== CD2AP Uncharacterized protein, Gallus gallus ==

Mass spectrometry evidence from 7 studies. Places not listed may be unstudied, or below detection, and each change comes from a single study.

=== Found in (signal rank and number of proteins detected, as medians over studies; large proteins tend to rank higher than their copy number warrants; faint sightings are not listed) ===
- bursa of Fabricius (Gallus gallus with Reticuloendotheliosis virus) [no. 790 of 5600 (1 study)]
- embryonic fibroblasts [no. 1200 of 2300 (1 study)]
- DT40 cells [no. 2100 of 5100 (2 studies, 1400 to 2800)]
- liver [no. 2600 of 5300 (1 study)]
- midbrain [no. 3400 of 5800 (1 study)]
- chondrogenic micromass culture [no. 3900 of 5900 (1 study)]